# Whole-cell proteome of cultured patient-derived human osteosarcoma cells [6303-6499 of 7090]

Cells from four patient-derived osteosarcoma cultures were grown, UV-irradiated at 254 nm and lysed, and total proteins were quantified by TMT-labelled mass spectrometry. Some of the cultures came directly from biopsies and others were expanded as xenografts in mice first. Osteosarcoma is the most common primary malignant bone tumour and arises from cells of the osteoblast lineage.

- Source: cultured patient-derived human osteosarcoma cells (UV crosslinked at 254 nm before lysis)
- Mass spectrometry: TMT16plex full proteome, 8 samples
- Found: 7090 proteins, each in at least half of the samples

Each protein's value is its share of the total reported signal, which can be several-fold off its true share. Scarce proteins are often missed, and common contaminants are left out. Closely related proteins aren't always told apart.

| gene | accession | name | abundance (ppm) | seen in |
| --- | --- | --- | --- | --- |
| SECISBP2L | Q93073 | Selenocysteine insertion sequence-binding protein 2-like | 9 | 8/8 |
| PASK | Q96RG2 | PAS domain-containing serine/threonine-protein kinase | 9 | 8/8 |
| CD99 | A0A096LP69 | CD99 antigen | 9 | 8/8 |
| TOX2 | Q96NM4 | TOX high mobility group box family member 2 | 9 | 8/8 |
| ATXN3 | A0A087X1A8 | Ataxin-3 | 9 | 8/8 |
| SLC25A51 | Q9H1U9 | Mitochondrial nicotinamide adenine dinucleotide transporter SLC25A51 | 9 | 8/8 |
| FEM1C | Q96JP0 | Protein fem-1 homolog C | 9 | 4/8 |
| FHIP2B | Q86V87 | FHF complex subunit HOOK-interacting protein 2B | 9 | 8/8 |
| TMEM41B | Q5BJD5 | Transmembrane protein 41B | 8.9 | 8/8 |
| JADE1 | Q6IE81 | Protein Jade-1 | 8.9 | 8/8 |
| CLTB | P09497 | Clathrin light chain B | 8.9 | 8/8 |
| PLEKHA1 | Q5RGS4 | Pleckstrin homology domain-containing family A member 1 | 8.9 | 8/8 |
| GHDC | K7ESN3 | GH3 domain-containing protein | 8.9 | 8/8 |
| TADA2B | Q86TJ2 | Transcriptional adapter 2-beta | 8.9 | 8/8 |
| TTF1 | Q15361 | Transcription termination factor 1 | 8.9 | 8/8 |
| USP20 | Q9Y2K6 | Ubiquitin carboxyl-terminal hydrolase 20 | 8.9 | 8/8 |
| TTC8 | A0A0C4DGH8 | Tetratricopeptide repeat domain 8 isoform 3 | 8.9 | 8/8 |
| MRM2 | Q9UI43 | rRNA methyltransferase 2, mitochondrial | 8.9 | 8/8 |
| SLC30A6 | B5MCR8 | Solute carrier family 30 (Zinc transporter), member 6, isoform CRA_b | 8.9 | 8/8 |
| ANTXR1 | Q9H6X2 | Anthrax toxin receptor 1 | 8.8 | 8/8 |
| SPRYD3 | F8VWW7 | SPRY domain-containing protein 3 | 8.8 | 8/8 |
| GSTA4 | O15217 | Glutathione S-transferase A4 | 8.8 | 8/8 |
| TMEM39A | Q9NV64 | Transmembrane protein 39A | 8.8 | 8/8 |
| ARG2 | P78540 | Arginase-2, mitochondrial | 8.8 | 8/8 |
| TYK2 | E9PM19 | Tyrosine-protein kinase | 8.8 | 4/8 |
| PFKFB2 | O60825 | 6-phosphofructo-2-kinase/fructose-2,6-bisphosphatase 2 | 8.8 | 8/8 |
| PDE6D | O43924 | Retinal rod rhodopsin-sensitive cGMP 3',5'-cyclic phosphodiesterase subunit delta | 8.7 | 8/8 |
| PER1 | J3KRL7 | Period circadian protein homolog 1 | 8.7 | 4/8 |
| ELOVL5 | Q9NYP7 | Very long chain fatty acid elongase 5 | 8.7 | 8/8 |
| TMLHE | Q9NVH6 | Trimethyllysine dioxygenase, mitochondrial | 8.7 | 8/8 |
| ZBTB43 | O43298 | Zinc finger and BTB domain-containing protein 43 | 8.7 | 8/8 |
| SLC25A16 | P16260 | Solute carrier family 25 member 16 | 8.7 | 8/8 |
| CENPT | H3BTR4 | Centromere protein T | 8.7 | 8/8 |
| RPGR | Q92834 | X-linked retinitis pigmentosa GTPase regulator | 8.7 | 8/8 |
| DTNA | Q9Y4J8 | Dystrobrevin alpha | 8.6 | 8/8 |
| RXRB | P28702 | Retinoic acid receptor RXR-beta | 8.6 | 8/8 |
| C20orf27 | H7BYU9 | UPF0687 protein C20orf27 | 8.6 | 4/8 |
| SESN1 | Q9Y6P5 | Sestrin-1 | 8.6 | 8/8 |
| SRP19 | A0A087WYR0 | Signal recognition particle 19 kDa protein | 8.6 | 8/8 |
| CDC25C | P30307 | M-phase inducer phosphatase 3 | 8.6 | 4/8 |
| PRKCE | Q02156 | Protein kinase C epsilon type | 8.6 | 8/8 |
| ZBTB10 | Q96DT7 | Zinc finger and BTB domain-containing protein 10 | 8.6 | 8/8 |
| NIPAL3 | Q6P499 | NIPA-like protein 3 | 8.6 | 8/8 |
| CA13 | Q8N1Q1 | Carbonic anhydrase 13 | 8.5 | 8/8 |
| OSCP1 | C9JF58 | Protein OSCP1 | 8.5 | 8/8 |
| CHCHD2 | Q9Y6H1 | Coiled-coil-helix-coiled-coil-helix domain-containing protein 2 | 8.5 | 4/8 |
| JMJD4 | Q9H9V9 | 2-oxoglutarate and iron-dependent oxygenase JMJD4 | 8.5 | 8/8 |
| SIX1 | Q15475 | Homeobox protein SIX1 | 8.5 | 8/8 |
| SULT1A1 | P50225 | Sulfotransferase 1A1 | 8.5 | 8/8 |
| CA14 | Q9ULX7 | Carbonic anhydrase 14 | 8.5 | 8/8 |
| ATP6V0C | P27449 | V-type proton ATPase 16 kDa proteolipid subunit c | 8.5 | 8/8 |
| SLC27A3 | Q5K4L6 | Long-chain fatty acid transport protein 3 | 8.5 | 8/8 |
| TMEM200A | Q86VY9 | Transmembrane protein 200A | 8.5 | 8/8 |
| FKRP | Q9H9S5 | Ribitol 5-phosphate transferase FKRP | 8.5 | 8/8 |
| DHRS11 | Q6UWP2 | Dehydrogenase/reductase SDR family member 11 | 8.5 | 8/8 |
| PLPP6 | Q8IY26 | Polyisoprenoid diphosphate/phosphate phosphohydrolase PLPP6 | 8.5 | 8/8 |
| DSCC1 | Q9BVC3 | Sister chromatid cohesion protein DCC1 | 8.5 | 8/8 |
| LMTK2 | Q8IWU2 | Serine/threonine-protein kinase LMTK2 | 8.4 | 4/8 |
| ORMDL2 | Q53FV1 | ORM1-like protein 2 | 8.4 | 8/8 |
| SAC3D1 | A6NKF1 | SAC3 domain-containing protein 1 | 8.4 | 4/8 |
| SEC61G | P60059 | Protein transport protein Sec61 subunit gamma | 8.4 | 8/8 |
| HLA-DRB1 | P01911 | HLA class II histocompatibility antigen, DRB1 beta chain | 8.4 | 8/8 |
| STBD1 | O95210 | Starch-binding domain-containing protein 1 | 8.4 | 8/8 |
| ULBP3 | Q9BZM4 | UL16-binding protein 3 | 8.4 | 4/8 |
| RAB3A | P20336 | Ras-related protein Rab-3A | 8.4 | 8/8 |
| MAGI1 | Q96QZ7 | Membrane-associated guanylate kinase, WW and PDZ domain-containing protein 1 | 8.4 | 8/8 |
| PSEN1 | E7ES96 | Presenilin | 8.4 | 8/8 |
| IFITM2 | E9PQN9 | Interferon-induced transmembrane protein 2 | 8.4 | 8/8 |
| MIER2 | Q8N344 | Mesoderm induction early response protein 2 | 8.4 | 8/8 |
| PRMT6 | Q96LA8 | Protein arginine N-methyltransferase 6 | 8.4 | 8/8 |
| LPCAT4 | A0A0C4DGT4 | Lysophospholipid acyltransferase LPCAT4 | 8.4 | 8/8 |
| MRPL50 | Q8N5N7 | Large ribosomal subunit protein mL50 | 8.4 | 8/8 |
| ACOT11 | Q8WXI4 | Acyl-coenzyme A thioesterase 11 | 8.3 | 8/8 |
| SNX25 | Q9H3E2 | Sorting nexin-25 | 8.3 | 4/8 |
| LCMT2 | O60294 | tRNA wybutosine-synthesizing protein 4 | 8.3 | 8/8 |
| HLA-E | P13747 | HLA class I histocompatibility antigen, alpha chain E | 8.3 | 8/8 |
| RTTN | J3KTD2 | Rotatin | 8.3 | 4/8 |
| ADCY9 | I3NI20 | Adenylate cyclase type 9 | 8.3 | 8/8 |
| ORC1 | Q13415 | Origin recognition complex subunit 1 | 8.3 | 8/8 |
| GPR107 | G5E994 | G protein-coupled receptor 107, isoform CRA_c | 8.3 | 8/8 |
| MAN2C1 | Q9NTJ4 | Alpha-mannosidase 2C1 | 8.3 | 8/8 |
| GAS6 | Q14393 | Growth arrest-specific protein 6 | 8.3 | 8/8 |
| MAOA | P21397 | Amine oxidase [flavin-containing] A | 8.2 | 8/8 |
| RREB1 | Q92766 | Ras-responsive element-binding protein 1 | 8.2 | 8/8 |
| KLHL12 | J3QSX3 | Kelch-like protein 12 | 8.2 | 8/8 |
| ATG101 | F8VQD9 | Autophagy-related protein 101 | 8.2 | 8/8 |
| OLFML2B | F2Z3N3 | Olfactomedin-like protein 2B | 8.2 | 8/8 |
| LYSMD1 | Q96S90 | LysM and putative peptidoglycan-binding domain-containing protein 1 | 8.2 | 8/8 |
| CCDC85C | A6NKD9 | Coiled-coil domain-containing protein 85C | 8.2 | 8/8 |
| SMPDL3B | Q92485 | Acid sphingomyelinase-like phosphodiesterase 3b | 8.2 | 8/8 |
| OSBPL5 | Q9H0X9 | Oxysterol-binding protein-related protein 5 | 8.2 | 8/8 |
| TSC22D1 | Q15714 | TSC22 domain family protein 1 | 8.2 | 8/8 |
| GMFG | M0QYJ8 | Glia maturation factor gamma | 8.2 | 7/8 |
| NAGLU | P54802 | Alpha-N-acetylglucosaminidase | 8.2 | 8/8 |
| RXRA | P19793 | Retinoic acid receptor RXR-alpha | 8.1 | 8/8 |
| AGO3 | Q9H9G7 | Protein argonaute-3 | 8.1 | 8/8 |
| PANK3 | Q9H999 | Pantothenate kinase 3 | 8.1 | 8/8 |
| METTL15 | A6NJ78 | 12S rRNA N(4)-cytidine methyltransferase METTL15 | 8.1 | 8/8 |
| ADARB1 | P78563 | Double-stranded RNA-specific editase 1 | 8.1 | 8/8 |
| ACAD10 | Q6JQN1 | Acyl-CoA dehydrogenase family member 10 | 8.1 | 8/8 |
| ST3GAL4 | E9PQZ2 | CMP-N-acetylneuraminate-beta-galactosamide-alpha-2,3-sialyltransferase 4 | 8.1 | 8/8 |
| ENTR1 | Q96C92 | Endosome-associated-trafficking regulator 1 | 8.1 | 4/8 |
| RGL2 | O15211 | Ral guanine nucleotide dissociation stimulator-like 2 | 8.1 | 8/8 |
| ALDH1A3 | P47895 | Retinaldehyde dehydrogenase 3 | 8.1 | 8/8 |
| ITFG1 | Q8TB96 | T-cell immunomodulatory protein | 8.1 | 8/8 |
| ARHGAP42 | A6NI28 | Rho GTPase-activating protein 42 | 8.1 | 8/8 |
| MSMO1 | Q15800 | Methylsterol monooxygenase 1 | 8.1 | 8/8 |
| SDHAF1 | A6NFY7 | Succinate dehydrogenase assembly factor 1, mitochondrial | 8 | 4/8 |
| CENPU | Q71F23 | Centromere protein U | 8 | 8/8 |
| PRKD3 | O94806 | Serine/threonine-protein kinase D3 | 8 | 8/8 |
| LAPTM4A | Q15012 | Lysosomal-associated transmembrane protein 4A | 8 | 8/8 |
| TPCN1 | B7Z3R2 | Two pore calcium channel protein 1 | 8 | 8/8 |
| PUSL1 | Q8N0Z8 | tRNA pseudouridine synthase-like 1 | 8 | 8/8 |
| TINF2 | H0YKG7 | TERF1-interacting nuclear factor 2 | 8 | 8/8 |
| ATXN7L3B | Q96GX2 | Ataxin-7-like protein 3B | 8 | 8/8 |
| DHX32 | Q7L7V1 | Putative pre-mRNA-splicing factor ATP-dependent RNA helicase DHX32 | 7.9 | 8/8 |
| FAT4 | Q6V0I7 | Protocadherin Fat 4 | 7.9 | 8/8 |
| MPHOSPH9 | Q99550 | M-phase phosphoprotein 9 | 7.9 | 8/8 |
| THBD | P07204 | Thrombomodulin | 7.9 | 8/8 |
| MPV17 | B5MC53 | MpV17 transgene, murine homolog, glomerulosclerosis, isoform CRA_f | 7.9 | 8/8 |
| H7C417 | H7C417 | CRAL-TRIO domain-containing protein | 7.9 | 4/8 |
| SFMBT1 | Q9UHJ3 | Scm-like with four MBT domains protein 1 | 7.9 | 4/8 |
| SSR3 | C9JA28 | Translocon-associated protein subunit gamma | 7.9 | 8/8 |
| ZNF655 | Q8N720 | Zinc finger protein 655 | 7.9 | 8/8 |
| OPA3 | B4DK77 | Optic atrophy 3 protein | 7.9 | 8/8 |
| TEPSIN | Q96N21 | AP-4 complex accessory subunit Tepsin | 7.9 | 8/8 |
| PYGO1 | Q9Y3Y4 | Pygopus homolog 1 | 7.9 | 4/8 |
| SNX33 | Q8WV41 | Sorting nexin-33 | 7.8 | 8/8 |
| KHDC4 | Q7Z7F0 | KH homology domain-containing protein 4 | 7.8 | 4/8 |
| CETN3 | E5RFM2 | Centrin-3 | 7.8 | 4/8 |
| ZYG11B | A8DPD7 | Protein zyg-11 homolog B | 7.8 | 8/8 |
| ADAM12 | O43184 | Disintegrin and metalloproteinase domain-containing protein 12 | 7.8 | 8/8 |
| PITX1 | P78337 | Pituitary homeobox 1 | 7.8 | 8/8 |
| YOD1 | Q5VVQ6 | Ubiquitin thioesterase OTU1 | 7.8 | 8/8 |
| KLHL9 | Q9P2J3 | Kelch-like protein 9 | 7.8 | 8/8 |
| SPOP | D6RDG8 | Speckle-type POZ protein | 7.8 | 8/8 |
| POMK | Q9H5K3 | Protein O-mannose kinase | 7.8 | 8/8 |
| ZNF22 | P17026 | Zinc finger protein 22 | 7.8 | 8/8 |
| TTC39B | Q5VTQ0 | Tetratricopeptide repeat protein 39B | 7.8 | 8/8 |
| BRCA1 | P38398 | Breast cancer type 1 susceptibility protein | 7.8 | 4/8 |
| RSRC1 | Q96IZ7 | Serine/Arginine-related protein 53 | 7.8 | 8/8 |
| KLF13 | A0A087X1K6 | Krueppel-like factor 13 | 7.7 | 8/8 |
| DHRS2 | C9JZP6 | Dehydrogenase/reductase SDR family member 2, mitochondrial | 7.7 | 8/8 |
| AZI2 | C9JVK8 | 5-azacytidine-induced protein 2 | 7.7 | 8/8 |
| TMEM184B | A0A0J9YYJ3 | Transmembrane protein 184B | 7.7 | 8/8 |
| BCL9 | A0A087WVU5 | B-cell CLL/lymphoma 9 protein | 7.7 | 8/8 |
| AMIGO2 | Q86SJ2 | Amphoterin-induced protein 2 | 7.7 | 8/8 |
| FAM83H | J3KPS2 | Protein FAM83H | 7.7 | 4/8 |
| LRRC14 | Q15048 | Leucine-rich repeat-containing protein 14 | 7.7 | 8/8 |
| ARL5B | Q96KC2 | ADP-ribosylation factor-like protein 5B | 7.7 | 8/8 |
| TADA1 | Q96BN2 | Transcriptional adapter 1 | 7.7 | 8/8 |
| RFX7 | H0YLX2 | DNA-binding protein RFX7 | 7.7 | 8/8 |
| B8ZZF3 | B8ZZF3 | Mediator of RNA polymerase II transcription subunit 26 | 7.7 | 4/8 |
| LETMD1 | F8VZA2 | LETM1 domain-containing protein 1 | 7.6 | 8/8 |
| GDAP2 | Q9NXN4 | Ganglioside-induced differentiation-associated protein 2 | 7.6 | 8/8 |
| ABI3BP | D3YTG3 | Target of Nesh-SH3 | 7.6 | 8/8 |
| EIF2AK3 | C9J185 | Eukaryotic translation initiation factor 2-alpha kinase 3 | 7.6 | 8/8 |
| R3HDM1 | Q15032 | R3H domain-containing protein 1 | 7.6 | 8/8 |
| MEX3A | A1L020 | RNA-binding protein MEX3A | 7.6 | 8/8 |
| BACE1 | P56817 | Beta-secretase 1 | 7.6 | 8/8 |
| SLC25A25 | Q6KCM7 | Mitochondrial adenyl nucleotide antiporter SLC25A25 | 7.6 | 8/8 |
| PLCD3 | Q8N3E9 | 1-phosphatidylinositol 4,5-bisphosphate phosphodiesterase delta-3 | 7.6 | 8/8 |
| AMFR | H3BRK9 | E3 ubiquitin-protein ligase AMFR | 7.6 | 8/8 |
| ZNF131 | P52739 | Zinc finger protein 131 | 7.6 | 8/8 |
| BTN3A3 | O00478 | Butyrophilin subfamily 3 member A3 | 7.6 | 7/8 |
| SULT1E1 | H0Y8G0 | Sulfotransferase | 7.6 | 8/8 |
| GDPGP1 | Q6ZNW5 | GDP-D-glucose phosphorylase 1 | 7.6 | 8/8 |
| PTMA | B8ZZQ6 | Prothymosin alpha | 7.6 | 8/8 |
| POC5 | D6RDG4 | Centrosomal protein POC5 | 7.6 | 8/8 |
| MUS81 | E9PRI1 | Crossover junction endonuclease MUS81 | 7.5 | 8/8 |
| NDUFB8 | O95169 | NADH dehydrogenase [ubiquinone] 1 beta subcomplex subunit 8, mitochondrial | 7.5 | 8/8 |
| BBS2 | H3BRL0 | Bardet-Biedl syndrome 2 protein homolog | 7.4 | 8/8 |
| CEPT1 | A0A0C4DGS9 | Choline/ethanolaminephosphotransferase 1 | 7.4 | 8/8 |
| SPPL2A | H0YNA2 | Signal peptide peptidase-like 2A | 7.4 | 8/8 |
| SGF29 | H3BN84 | SAGA-associated factor 29 | 7.4 | 8/8 |
| CRIM1 | Q9NZV1 | Cysteine-rich motor neuron 1 protein | 7.4 | 8/8 |
| RHBDF2 | Q6PJF5 | Inactive rhomboid protein 2 | 7.4 | 8/8 |
| ADGRL4 | Q9HBW9 | Adhesion G protein-coupled receptor L4 | 7.4 | 8/8 |
| DPH7 | A0A087X2J5 | Diphthine methyltransferase | 7.4 | 8/8 |
| RIMOC1 | A6NDU8 | RAB7A-interacting MON1-CCZ1 complex subunit 1 | 7.4 | 8/8 |
| GRK6 | F8W9W2 | Protein-serine/threonine kinase | 7.4 | 8/8 |
| LCOR | Q96JN0 | Ligand-dependent corepressor | 7.4 | 8/8 |
| SURF2 | Q15527 | Surfeit locus protein 2 | 7.4 | 8/8 |
| SKA2 | J3KSP0 | Spindle and kinetochore-associated protein 2 | 7.3 | 8/8 |
| HOXC4 | P09017 | Homeobox protein Hox-C4 | 7.3 | 8/8 |
| SMPD1 | E9PQT3 | Sphingomyelin phosphodiesterase | 7.3 | 8/8 |
| IFT81 | Q8WYA0 | Intraflagellar transport protein 81 homolog | 7.3 | 8/8 |
| MX1 | F8W8T1 | Interferon-induced GTP-binding protein Mx1 | 7.3 | 8/8 |
| COL9A1 | P20849 | Collagen alpha-1(IX) chain | 7.3 | 8/8 |
| ENTPD6 | H0Y3D0 | Ectonucleoside triphosphate diphosphohydrolase 6 | 7.3 | 8/8 |
| RAB11FIP2 | Q7L804 | Rab11 family-interacting protein 2 | 7.3 | 8/8 |
| MARVELD1 | Q9BSK0 | MARVEL domain-containing protein 1 | 7.3 | 8/8 |
| PATZ1 | Q9HBE1 | POZ-, AT hook-, and zinc finger-containing protein 1 | 7.3 | 8/8 |
| SOWAHC | Q53LP3 | Ankyrin repeat domain-containing protein SOWAHC | 7.2 | 8/8 |
| STK11 | K7EP59 | Serine/threonine-protein kinase STK11 | 7.2 | 4/8 |
| PLEKHO1 | Q53GL0 | Pleckstrin homology domain-containing family O member 1 | 7.2 | 8/8 |
| SLC16A7 | O60669 | Monocarboxylate transporter 2 | 7.2 | 8/8 |